Aedes aegypti 5570786 Metalloprotease m41 ftsh [A0A1S4FJU4]

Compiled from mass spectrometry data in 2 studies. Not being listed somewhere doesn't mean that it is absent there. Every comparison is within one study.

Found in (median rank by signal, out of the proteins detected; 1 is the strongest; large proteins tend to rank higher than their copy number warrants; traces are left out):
testis (Aedes aegypti with Wolbachia pipientis)  no. 400 of 2400 (1 study)
Aag-2 cells (Aedes aegypti with Chikungunya virus)  no. 600 of 1300 (1 study)
Aag-2 cells  no. 650 of 1400 (1 study)

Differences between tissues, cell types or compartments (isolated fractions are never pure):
early embryo vs testis [Aedes aegypti]: 8.8× lower (n=3)